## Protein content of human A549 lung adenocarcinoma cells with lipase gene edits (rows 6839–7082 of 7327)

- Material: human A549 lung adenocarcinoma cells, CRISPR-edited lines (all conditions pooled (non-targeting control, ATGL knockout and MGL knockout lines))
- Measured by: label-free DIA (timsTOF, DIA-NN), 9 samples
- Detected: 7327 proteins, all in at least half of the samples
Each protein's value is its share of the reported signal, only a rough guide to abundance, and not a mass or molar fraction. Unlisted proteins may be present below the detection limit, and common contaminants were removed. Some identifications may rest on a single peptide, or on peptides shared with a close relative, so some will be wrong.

Tumor necrosis factor alpha-induced protein 8 (TNFAIP8): 4.4 ppm; PH domain leucine-rich repeat-containing protein phosphatase 1 (PHLPP1): 4.4 ppm; Telomeric repeat-binding factor 1 (TERF1): 4.4 ppm; Mitochondrial fission regulator 1-like (MTFR1L): 4.4 ppm; Integral membrane protein GPR180 (GPR180): 4.3 ppm; Mitochondrial 2-oxodicarboxylate carrier (SLC25A21): 4.3 ppm; NAD kinase (NADK): 4.3 ppm; Shugoshin 2 (SGO2): 4.3 ppm; Brefeldin A-inhibited guanine nucleotide-exchange protein 3 (ARFGEF3): 4.3 ppm; InaD-like protein (PATJ): 4.3 ppm; Dual specificity protein kinase CLK3 (CLK3): 4.3 ppm; 1-phosphatidylinositol 3-phosphate 5-kinase (PIKFYVE): 4.3 ppm; Eukaryotic initiation factor 4A-II (EIF4A2): 4.3 ppm; Mitochondrial fission regulator 2 (MTFR2): 4.3 ppm; GAS2-like protein 1 (GAS2L1): 4.3 ppm; Chromodomain-helicase-DNA-binding protein 6 (CHD6): 4.3 ppm; DnaJ homolog subfamily C member 25 (DNAJC25): 4.3 ppm; 55 kDa erythrocyte membrane protein (MPP1): 4.3 ppm; Inhibitor of growth protein 3 (ING3): 4.3 ppm; Zinc finger protein 64 (ZFP64): 4.3 ppm; Exostosin-1 (EXT1): 4.3 ppm; Histone-lysine N-methyltransferase SETD1B (SETD1B): 4.3 ppm.
Integral membrane protein 2B (ITM2B): 4.3 ppm; DNA polymerase beta (POLB): 4.3 ppm; Cyclin-dependent kinases regulatory subunit 2 (CKS2): 4.3 ppm; Proline and serine-rich protein 3 (PROSER3): 4.2 ppm; TBC1 domain family member 2B (TBC1D2B): 4.2 ppm; Protein AF-9 (MLLT3): 4.2 ppm; Zinc finger MYM-type protein 1 (ZMYM1): 4.2 ppm; Structural maintenance of chromosomes protein 1B (SMC1B): 4.2 ppm; Serine/threonine-protein kinase Chk2 (CHEK2): 4.2 ppm; Intraflagellar transport protein 57 homolog (IFT57): 4.2 ppm; Collagen alpha-1(V) chain (COL5A1): 4.2 ppm; Mitogen-activated protein kinase kinase kinase 21 (MAP3K21): 4.2 ppm; Hamartin (TSC1): 4.2 ppm; Protein canopy homolog 4 (CNPY4): 4.2 ppm; Uncharacterized aarF domain-containing protein kinase 5 (ADCK5): 4.2 ppm; Protein kintoun (DNAAF2): 4.2 ppm; Centrosomal protein of 112 kDa (CEP112): 4.1 ppm; Cysteine-rich DPF motif domain-containing protein 1 (CDPF1): 4.1 ppm; Zinc finger protein 143 (ZNF143): 4.1 ppm; Protein YIPF1 (YIPF1): 4.1 ppm; Lipoyl amidotransferase LIPT1, mitochondrial (LIPT1): 4.1 ppm; Cordon-bleu protein-like 1 (COBLL1): 4.1 ppm.
Phosphatidate phosphatase LPIN3 (LPIN3): 4.1 ppm; Lysozyme C (LYZ): 4.1 ppm; Cystathionine beta-synthase (CBS): 4.1 ppm; Transcription initiation factor TFIID subunit 3 (TAF3): 4.1 ppm; Forkhead box protein C1 (FOXC1): 4.1 ppm; Gap junction alpha-1 protein (GJA1): 4.1 ppm; Lysine-specific demethylase 5A (KDM5A): 4.1 ppm; Protein lin-9 homolog (LIN9): 4.1 ppm; Cytoplasmic polyadenylation element-binding protein 2 (CPEB2): 4.1 ppm; FERM domain-containing protein 3 (FRMD3): 4.1 ppm; Anaphase-promoting complex subunit 11 (ANAPC11): 4 ppm; 5-taurinomethyluridine-[tRNA] synthase subunit GTPB3, mitochondrial (GTPBP3): 4 ppm; EKC/KEOPS complex subunit LAGE3 (LAGE3): 4 ppm; cAMP-dependent protein kinase catalytic subunit alpha (PRKACA): 4 ppm; Proton-transporting V-type ATPase complex assembly regulator TMEM9 (TMEM9): 4 ppm; Fanconi anemia core complex-associated protein 100 (FAAP100): 4 ppm; Haloacid dehalogenase-like hydrolase domain-containing protein 2 (HDHD2): 4 ppm; Pecanex-like protein 3 (PCNX3): 4 ppm; Trinucleotide repeat-containing gene 18 protein (TNRC18): 4 ppm; Centrosomal AT-AC splicing factor (CENATAC): 4 ppm; WD repeat and FYVE domain-containing protein 3 (WDFY3): 4 ppm; Transmembrane protein 222 (TMEM222): 4 ppm.
Hexokinase-2 (HK2): 4 ppm; Zinc finger protein Rlf (RLF): 4 ppm; Nucleus accumbens-associated protein 2 (NACC2): 4 ppm; Nucleotide triphosphate diphosphatase NUDT15 (NUDT15): 4 ppm; Dedicator of cytokinesis protein 4 (DOCK4): 4 ppm; Equilibrative nucleoside transporter 2 (SLC29A2): 4 ppm; TBC1 domain family member 30 (TBC1D30): 4 ppm; Interferon gamma receptor 1 (IFNGR1): 4 ppm; Zinc finger FYVE domain-containing protein 1 (ZFYVE1): 3.9 ppm; Cell adhesion molecule 4 (CADM4): 3.9 ppm; CAAX prenyl protease 2 (RCE1): 3.9 ppm; Dephospho-CoA kinase domain-containing protein (DCAKD): 3.9 ppm; Gamma-aminobutyric acid receptor-associated protein (GABARAP): 3.9 ppm; E3 ubiquitin-protein ligase RNF6 (RNF6): 3.9 ppm; DnaJ homolog subfamily C member 5 (DNAJC5): 3.9 ppm; Serine incorporator 3 (SERINC3): 3.9 ppm; Guided entry of tail-anchored proteins factor CAMLG (CAMLG): 3.9 ppm; DNA polymerase kappa (POLK): 3.9 ppm; RING1 and YY1-binding protein (RYBP): 3.9 ppm; Carbohydrate sulfotransferase 3 (CHST3): 3.9 ppm; Chromatin-remodeling ATPase INO80 (INO80): 3.9 ppm; Phospholipase DDHD1 (DDHD1): 3.9 ppm.
Peptide chain release factor 1-like, mitochondrial (MTRF1L): 3.9 ppm; Membrane-bound glycerophospholipid O-acyltransferase 2 (MBOAT2): 3.9 ppm; E3 ubiquitin-protein ligase TRIM37 (TRIM37): 3.9 ppm; Vacuolar ATPase assembly protein VMA12 (VMA12): 3.8 ppm; DNA helicase MCM9 (MCM9): 3.8 ppm; Mediator of RNA polymerase II transcription subunit 28 (MED28): 3.8 ppm; Latent-transforming growth factor beta-binding protein 3 (LTBP3): 3.8 ppm; F-box/LRR-repeat protein 4 (FBXL4): 3.8 ppm; Tubulin--tyrosine ligase (TTL): 3.8 ppm; Raftlin (RFTN1): 3.8 ppm; Ubiquitin-conjugating enzyme E2 E3 (UBE2E3): 3.8 ppm; STEAP1 protein (STEAP1): 3.8 ppm; Polycomb group RING finger protein 5 (PCGF5): 3.8 ppm; Ubiquitin carboxyl-terminal hydrolase 12 (USP12): 3.8 ppm; Metallothionein-1X (MT1X): 3.8 ppm; Activated CDC42 kinase 1 (TNK2): 3.8 ppm; Stearoyl-CoA desaturase 5 (SCD5): 3.8 ppm; N-acylneuraminate-9-phosphatase (NANP): 3.8 ppm; Ankyrin repeat domain-containing protein 49 (ANKRD49): 3.8 ppm; E3 SUMO-protein ligase ZNF451 (ZNF451): 3.8 ppm; PAS domain-containing serine/threonine-protein kinase (PASK): 3.7 ppm; Triple QxxK/R motif-containing protein (TRIQK): 3.7 ppm.
UPF0547 protein C16orf87 (C16orf87): 3.7 ppm; Histone acetyltransferase KAT6A (KAT6A): 3.7 ppm; CCR4-NOT transcription complex subunit 6 (CNOT6): 3.7 ppm; Actin-binding protein WASF1 (WASF1): 3.7 ppm; Interferon regulatory factor 5 (IRF5): 3.7 ppm; Large ribosomal subunit protein mL51 (MRPL51): 3.7 ppm; Reticulophagy regulator 2 (RETREG2): 3.7 ppm; Lysosomal-associated transmembrane protein 4A (LAPTM4A): 3.7 ppm; Solute carrier family 2, facilitated glucose transporter member 3 (SLC2A3/SLC2A14): 3.7 ppm; Serine/threonine/tyrosine-interacting protein (STYX): 3.6 ppm; Nuclear factor of activated T-cells 5 (NFAT5): 3.6 ppm; Connector enhancer of kinase suppressor of ras 2 (CNKSR2): 3.6 ppm; Cytoplasmic polyadenylation element-binding protein 4 (CPEB4): 3.6 ppm; Centrosome-associated protein CEP250 (CEP250): 3.6 ppm; Protein FAM234A (FAM234A): 3.6 ppm; Protein CLN8 (CLN8): 3.6 ppm; Protein FAM219B (FAM219B): 3.6 ppm; Transmembrane protein with metallophosphoesterase domain (TMPPE): 3.6 ppm; Leucine-rich repeat and fibronectin type III domain-containing protein 1 (LRFN1): 3.6 ppm; Ankyrin repeat and SAM domain-containing protein 4B (ANKS4B): 3.6 ppm; Phospholipid-transporting ATPase IF (ATP11B): 3.6 ppm; Solute carrier family 25 member 32 (SLC25A32): 3.6 ppm.
Biogenesis of lysosome-related organelles complex 1 subunit 4 (BLOC1S4): 3.6 ppm; WD repeat-containing protein 47 (WDR47): 3.6 ppm; Zinc finger CCCH domain-containing protein 3 (ZC3H3): 3.6 ppm; Protein C-ets-1 (ETS1): 3.6 ppm; tRNA-uridine aminocarboxypropyltransferase 1 (DTWD1): 3.6 ppm; [Pyruvate dehydrogenase [acetyl-transferring]]-phosphatase 1, mitochondrial (PDP1): 3.6 ppm; PH and SEC7 domain-containing protein 3 (PSD3): 3.6 ppm; POC1 centriolar protein homolog B (POC1B): 3.6 ppm; Zinc finger protein GLI4 (GLI4): 3.6 ppm; Mucolipin-1 (MCOLN1): 3.6 ppm; Dynein axonemal heavy chain 5 (DNAH5): 3.5 ppm; SCAN domain-containing protein 1 (SCAND1): 3.5 ppm; Cyclin-dependent kinase inhibitor 1B (CDKN1B): 3.5 ppm; Membrane protein BRI3 (BRI3): 3.5 ppm; ADP-ribosylation factor-like protein 4A (ARL4A): 3.5 ppm; Neuronal PAS domain-containing protein 2 (NPAS2): 3.5 ppm; BTB/POZ domain-containing protein KCTD2 (KCTD2): 3.5 ppm; POZ-, AT hook-, and zinc finger-containing protein 1 (PATZ1): 3.5 ppm; Zinc transporter SLC39A7 (SLC39A7): 3.5 ppm; Sterol regulatory element-binding protein 1 (SREBF1): 3.5 ppm; Deoxyribonuclease TATDN3 (TATDN3): 3.5 ppm; PWWP domain-containing protein 2B (PWWP2B): 3.5 ppm.
KAT8 regulatory NSL complex subunit 2 (KANSL2): 3.5 ppm; Coiled-coil domain-containing protein 85B (CCDC85B): 3.5 ppm; G1/S-specific cyclin-E1 (CCNE1): 3.5 ppm; Lysine-specific demethylase 5B (KDM5B): 3.5 ppm; NEDD4-binding protein 2 (N4BP2): 3.5 ppm; Xylosyltransferase 2 (XYLT2): 3.4 ppm; Cyclin-dependent kinase 2-associated protein 1 (CDK2AP1): 3.4 ppm; KxDL motif-containing protein 1 (KXD1): 3.4 ppm; Interleukin-1 receptor-associated kinase 4 (IRAK4): 3.4 ppm; AP-5 complex subunit sigma-1 (AP5S1): 3.4 ppm; Breast cancer type 2 susceptibility protein (BRCA2): 3.4 ppm; Protein FAM161A (FAM161A): 3.4 ppm; Transcription elongation factor A protein-like 1 (TCEAL1): 3.4 ppm; Elongator complex protein 6 (ELP6): 3.3 ppm; Oncostatin-M-specific receptor subunit beta (OSMR): 3.3 ppm; Zinc finger protein 581 (ZNF581): 3.3 ppm; Uncharacterized protein C3orf38 (C3orf38): 3.3 ppm; HMG domain-containing protein 4 (HMGXB4): 3.3 ppm; Protein Shroom1 (SHROOM1): 3.3 ppm; Glypican-6 (GPC6): 3.3 ppm; ETS-related transcription factor Elf-4 (ELF4): 3.3 ppm; tRNA N(3)-cytidine methyltransferase METTL6 (METTL6): 3.3 ppm.
AP-4 complex accessory subunit Tepsin (TEPSIN): 3.3 ppm; Apoptosis-stimulating of p53 protein 1 (PPP1R13B): 3.3 ppm; General transcription factor IIH subunit 3 (GTF2H3): 3.3 ppm; GRAM domain-containing protein 4 (GRAMD4): 3.3 ppm; Protein moonraker (KIAA0753): 3.3 ppm; Transcription factor TFIIIB component B'' homolog (BDP1): 3.2 ppm; Pleckstrin-2 (PLEK2): 3.2 ppm; Mitogen-activated protein kinase kinase kinase 3 (MAP3K3): 3.2 ppm; Cytoplasmic dynein 2 light intermediate chain 1 (DYNC2LI1): 3.2 ppm; Tigger transposable element-derived protein 2 (TIGD2): 3.2 ppm; Atlastin-1 (ATL1): 3.2 ppm; Suppressor of tumorigenicity 7 protein (ST7): 3.2 ppm; Fanconi anemia group A protein (FANCA): 3.2 ppm; Ubiquitin-like protein ISG15 (ISG15): 3.2 ppm; Carbohydrate sulfotransferase 11 (CHST11): 3.2 ppm; Mitoferrin-2 (SLC25A28): 3.2 ppm; Macrophage immunometabolism regulator (MACIR): 3.2 ppm; Nostrin (NOSTRIN): 3.2 ppm; Akirin-2 (AKIRIN2): 3.2 ppm; Proton-coupled zinc antiporter SLC30A9, mitochondrial (SLC30A9): 3.1 ppm; Serine/threonine-protein kinase 17B (STK17B): 3.1 ppm; G kinase-anchoring protein 1 (GKAP1): 3.1 ppm.
Serine/threonine-protein kinase 32B (STK32B): 3.1 ppm; AT-rich interactive domain-containing protein 4A (ARID4A): 3.1 ppm; HUWE1-associated protein modifying stress responses 1 (HAPSTR1): 3.1 ppm; Leptin receptor overlapping transcript-like 1 (LEPROTL1): 3.1 ppm; Serine/threonine-protein kinase Nek3 (NEK3): 3.1 ppm; Activating molecule in BECN1-regulated autophagy protein 1 (AMBRA1): 3.1 ppm; Uncharacterized protein C1orf50 (C1orf50): 3.1 ppm; Zinc finger protein 732 (ZNF732): 3.1 ppm; Chromobox protein homolog 6 (CBX6): 3.1 ppm; MLX-interacting protein (MLXIP): 3.1 ppm; Tensin-2 (TNS2): 3 ppm; Single-stranded DNA-binding protein 3 (SSBP3): 3 ppm; Tyrosine-protein phosphatase non-receptor type 18 (PTPN18): 3 ppm; Phosphatidylglycerophosphatase and protein-tyrosine phosphatase 1 (PTPMT1): 3 ppm; DDB1- and CUL4-associated factor 5 (DCAF5): 3 ppm; Caspase-4 (CASP4): 3 ppm; Repressor of RNA polymerase III transcription MAF1 homolog (MAF1): 3 ppm; Protein DENND6A (DENND6A): 3 ppm; E3 ubiquitin-protein ligase HECW1 (HECW1): 3 ppm; Sialic acid-binding Ig-like lectin 16 (SIGLEC16): 3 ppm; Patatin-like phospholipase domain-containing protein 2 (PNPLA2): 3 ppm; Alanine aminotransferase 2 (GPT2): 3 ppm.
Forkhead box protein P4 (FOXP4): 3 ppm; Pogo transposable element with KRAB domain (POGK): 3 ppm; DCN1-like protein 4 (DCUN1D4): 3 ppm; Zinc finger protein 770 (ZNF770): 3 ppm; Amyloid beta A4 precursor protein-binding family B member 1-interacting protein (APBB1IP): 3 ppm; Probable inactive tRNA-specific adenosine deaminase-like protein 3 (ADAT3): 3 ppm; Exonuclease 1 (EXO1): 2.9 ppm; Zinc finger protein 652 (ZNF652): 2.9 ppm; Adenylate cyclase type 9 (ADCY9): 2.9 ppm; UBX domain-containing protein 2A (UBXN2A): 2.9 ppm; TLC domain-containing protein 1 (TLCD1): 2.9 ppm; Selenocysteine insertion sequence-binding protein 2 (SECISBP2): 2.9 ppm; Cell adhesion molecule CEACAM1 (CEACAM1): 2.9 ppm; Zinc finger protein 302 (ZNF302): 2.9 ppm; Synaptojanin-1 (SYNJ1): 2.9 ppm; Transcription factor MafF (MAFF): 2.9 ppm; GEM-interacting protein (GMIP): 2.9 ppm; Non-lysosomal glucosylceramidase (GBA2): 2.9 ppm; Sorting nexin-29 (SNX29): 2.9 ppm; Transcription factor E2F8 (E2F8): 2.9 ppm; Homer protein homolog 1 (HOMER1): 2.8 ppm; Membrane progestin receptor gamma (PAQR5): 2.8 ppm.
Trichohyalin (TCHH): 2.8 ppm; Mediator of RNA polymerase II transcription subunit 11 (MED11): 2.8 ppm.